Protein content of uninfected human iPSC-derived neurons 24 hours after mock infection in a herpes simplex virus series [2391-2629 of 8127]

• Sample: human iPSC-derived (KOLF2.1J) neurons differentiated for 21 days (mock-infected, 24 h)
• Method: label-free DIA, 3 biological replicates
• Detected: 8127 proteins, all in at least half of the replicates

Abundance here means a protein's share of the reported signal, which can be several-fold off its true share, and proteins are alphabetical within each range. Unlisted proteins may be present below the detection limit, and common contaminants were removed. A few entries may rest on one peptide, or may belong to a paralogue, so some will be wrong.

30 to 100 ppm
ABCB7 [O75027]; ABCF2 [Q9UG63]; ACAA1 [P09110]; ACADSB [P45954]; ADAP1 [O75689]; AGAP1 [Q9UPQ3]; AMT [P48728]; ANKMY2 [Q8IV38]; ANKS1A [Q92625]; APP [P05067]; ARHGEF12 [Q9NZN5]; ARHGEF2 [Q92974]; ARID3B [Q8IVW6]; ARMC10 [Q8N2F6]; ARMCX1 [Q9P291]; ARPP19 [P56211]; ARRB2 [P32121]; ASIC1 [P78348]; ATG7 [O95352]; ATXN7L3B [Q96GX2]; BCKDHB [P21953]; BPNT2 [Q9NX62].
C1QTNF4 [Q9BXJ3]; CAMK2D [Q13557]; CAMSAP1 [Q5T5Y3]; CBX3 [Q13185]; CCZ1B/CCZ1 [P86790]; CD151 [P48509]; CD276 [Q5ZPR3]; CDH4 [P55283]; CDK11B/CDK11A [P21127]; CERS1 [P27544]; CIAPIN1 [Q6FI81]; CLPB [Q9H078]; CLVS2 [Q5SYC1]; CNPY3 [Q9BT09]; COG6 [Q9Y2V7]; CPEB4 [Q17RY0]; CPSF1 [Q10570]; CSNK1G2/CSNK1G1/CSNK1G3 [P78368]; CTIF [O43310]; CTSC [P53634]; CYFIP1 [Q7L576]; CYGB [Q8WWM9].
CZIB [Q9NWV4]; DHTKD1 [Q96HY7]; DNAJC10 [Q8IXB1]; DNAJC13 [O75165]; DOCK3 [Q8IZD9]; DTX3 [Q8N9I9]; DYRK1A/DYRK1B [Q13627]; EFHD2 [Q96C19]; EFL1 [Q7Z2Z2]; EFNB3 [Q15768]; EIF2A [Q9BY44]; EIF2AK2 [P19525]; EIF2B2 [P49770]; EIF4E2 [O60573]; ENO3 [P13929]; ERAP1 [Q9NZ08]; EXOG [Q9Y2C4]; FBXO22 [Q8NEZ5]; FN3KRP [Q9HA64]; FRY [Q5TBA9]; G6PC3 [Q9BUM1]; GBE1 [Q04446].
GET1 [O00258]; GFPT1 [Q06210]; GGA3 [Q9NZ52]; GORASP2 [Q9H8Y8]; GPC6 [Q9Y625]; GPM6A [P51674]; GRWD1 [Q9BQ67]; GTF2F1 [P35269]; GYG2 [O15488]; HBS1L [Q9Y450]; HID1 [Q8IV36]; HMG20A [Q9NP66]; HTT [P42858]; IDH3G [P51553]; IGLON5 [A6NGN9]; IK [Q13123]; ILKAP [Q9H0C8]; KCNQ2 [O43526]; KRT18 [P05783]; KSR2/KSR1 [Q6VAB6]; L2HGDH [Q9H9P8]; LCLAT1 [Q6UWP7].
LDB1 [Q86U70]; LIN7A [O14910]; LSM14A [Q8ND56]; LYRM2 [Q9NU23]; MANF [P55145]; MARCHF5 [Q9NX47]; MCCC2 [Q9HCC0]; MCM2 [P49736]; MCM4 [P33991]; MECR [Q9BV79]; MEST [Q5EB52]; MGST1 [P10620]; MOB1B/MOB1A [Q7L9L4]; MPP3 [Q13368]; MRE11 [P49959]; MRPL14 [Q6P1L8]; MRPL15 [Q9P015]; MRPS10 [P82664]; MRPS18B [Q9Y676]; MRRF [Q96E11]; MRTO4 [Q9UKD2]; MTA1 [Q13330].
MTA2 [O94776]; MTHFD2 [P13995]; MTMR9 [Q96QG7]; NAPG [Q99747]; NBAS [A2RRP1]; NCALD [P61601]; NDUFAF2 [Q8N183]; NDUFV2 [P19404]; NF1 [P21359]; NHP2 [Q9NX24]; NKIRAS2 [Q9NYR9]; NPC2 [P61916]; NQO2 [P16083]; NUP88 [Q99567]; NUP98 [P52948]; OSGEP [Q9NPF4]; OXA1L [Q15070]; PALLD [Q8WX93]; PCDHA3/PCDHA7/PCDHA6/… [Q9Y5H8]; PCDHB3/PCDHB2 [Q9Y5E6]; PCNP [Q8WW12]; PCSK1 [P29120].
PCYT1A [P49585]; PDPK1 [O15530]; PDPR [Q8NCN5]; PDXDC2P/PDXDC1 [Q6P474]; PHF5A [Q7RTV0]; PHPT1 [Q9NRX4]; PHYHIP [Q92561]; PI4K2A [Q9BTU6]; PITRM1 [Q5JRX3]; PLPP6 [Q8IY26]; PNN [Q9H307]; PNPLA8 [Q9NP80]; PPP3CC [P48454]; PPP4R1 [Q8TF05]; PPP6C [O00743]; PREB [Q9HCU5]; PRP4K [Q13523]; PRPF38B [Q5VTL8]; PRTFDC1 [Q9NRG1]; PSD2 [Q9BQI7]; PTDSS2 [Q9BVG9]; PTK2 [Q05397].
PTMS [P20962]; PTPN23 [Q9H3S7]; PTPN9 [P43378]; PTPRF [P10586]; PTS [Q03393]; PTTG1IP [P53801]; PWP1 [Q13610]; PYM1 [Q9BRP8]; QTRT1 [Q9BXR0]; RAB4B [P61018]; RALBP1 [Q15311]; RALGAPA1 [Q6GYQ0]; RAP1GAP [P47736]; RAPGEF1 [Q13905]; RIMS2 [Q9UQ26]; RMC1 [Q96DM3]; RMDN3 [Q96TC7]; RNGTT [O60942]; RPA1 [P27694]; RPF2 [Q9H7B2]; RPRD1A [Q96P16]; RPRD1B [Q9NQG5].
SCAMP3 [O14828]; SCAMP4 [Q969E2]; SCD [O00767]; SCN4A/SCN1A/SCN8A/… [P35499]; SCRIB [Q14160]; SCYL1 [Q96KG9]; SEC13 [P55735]; SEC23IP [Q9Y6Y8]; SEC62 [Q99442]; SELENOT [P62341]; SEMA3D [O95025]; SEPTIN8 [Q92599]; SGPL1 [O95470]; SKIC2 [Q15477]; SLC25A20 [O43772]; SLC35A4 [L0R6Q1]; SLC38A1 [Q9H2H9]; SLC39A10 [Q9ULF5]; SMAD4 [Q13485]; SNRPB2 [P08579]; SON [P18583]; SORCS2 [Q96PQ0].
SRP19 [P09132]; SRPK2 [P78362]; SRPRA [P08240]; SSBP3/SSBP2/SSBP4 [Q9BWW4]; STAT1 [P42224]; STK32C [Q86UX6]; STRN [O43815]; SULF2 [Q8IWU5]; SUPV3L1 [Q8IYB8]; SYN2 [Q92777]; TACO1 [Q9BSH4]; TBC1D13 [Q9NVG8]; TBRG4 [Q969Z0]; TCP11L1 [Q9NUJ3]; THOC2 [Q8NI27]; TJP1 [Q07157]; TKFC [Q3LXA3]; TLE3/TLE2/TLE1/… [Q04726]; TMEM178B [H3BS89]; TMEM205 [Q6UW68]; TMOD1 [P28289]; TOM1 [O60784].
TOR1AIP1 [Q5JTV8]; TP53I3 [Q53FA7]; TPD52L1 [Q16890]; TXLNA [P40222]; TXNDC9 [O14530]; UBE2L6 [O14933]; UCHL3 [P15374]; UFL1 [O94874]; UNC13A [Q9UPW8]; UNC13B [O14795]; USP12 [O75317]; VPS33B [Q9H267]; VSNL1 [P62760]; WDFY3 [Q8IZQ1]; WDR13 [Q9H1Z4]; WDR26 [Q9H7D7]; YTHDF1/YTHDF3 [Q9BYJ9]; ZFR [Q96KR1]; ZFYVE1 [Q9HBF4].